# Rattus norvegicus Cacna2d2 Voltage-dependent calcium channel subunit alpha-2/delta-2 [Q8CFG6]

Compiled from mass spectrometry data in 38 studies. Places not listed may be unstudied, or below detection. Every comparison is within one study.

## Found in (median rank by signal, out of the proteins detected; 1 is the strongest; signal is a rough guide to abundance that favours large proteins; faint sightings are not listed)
  lateral septum	no. 510 of 3800 (1 study)
  cerebellum molecular layer	no. 790 of 5100 (1 study)
  neurointermediate lobe of pituitary	no. 1000 of 7400 (2 studies, 790 to 1200)
  atrial cardiomyocytes	no. 850 of 4400 (1 study)
  frontal cortex	no. 1200 of 6700 (1 study)
  cerebellar white matter	no. 1100 of 4900 (1 study)
  left atrium	no. 1300 of 5600 (1 study)
  right atrium	no. 1400 of 5700 (1 study)
  primitive heart tube	no. 1500 of 7100 (1 study)
  medial amygdala	no. 1300 of 4500 (1 study)
  nucleus accumbens	no. 1600 of 5900 (2 studies, 850 to 2400)
  hippocampus	no. 1600 of 5000 (6 studies, 1100 to 2100)
  cardiomyocyte-neuron co-culture	no. 1100 of 2500 (1 study)
  cardiomyocytes	no. 1900 of 4700 (2 studies, 1200 to 2600)
  cortical neurons	no. 1900 of 4700 (1 study)
  heart left ventricle	no. 1900 of 3400 (3 studies, 1600 to 1900)
  spinal cord	no. 2400 of 5500 (4 studies, 1100 to 3100)
  left ventricle	no. 2400 of 5400 (1 study)
  brain	no. 1900 of 3400 (4 studies, 1400 to 2300)
  heart	no. 2300 of 4300 (4 studies, 870 to 2900)
  right ventricle	no. 2800 of 5300 (1 study)
  medial prefrontal cortex	no. 2900 of 4500 (1 study)
  trigeminal ganglion	no. 3100 of 4800 (1 study)

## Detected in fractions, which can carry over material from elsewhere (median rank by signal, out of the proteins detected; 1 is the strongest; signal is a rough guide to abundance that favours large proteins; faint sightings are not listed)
  cortical neurons, cell surface	no. 61 of 830 (1 study)
  frontal cortex, synaptosomes	no. 800 of 6700 (1 study)

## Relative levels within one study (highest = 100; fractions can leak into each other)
  left atrium 100, right atrium 68, left ventricle 29, right ventricle 18

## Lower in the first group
  Tbx18 transduction vs GFP transduction — neonatal rat ventricular myocytes in culture — 2.3x (n=5)

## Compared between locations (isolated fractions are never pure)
  left atrium vs left ventricle — heart tissue of rats — 3.2x higher (n=3)
  right atrium vs right ventricle — heart tissue of rats — 3.8x higher (n=3)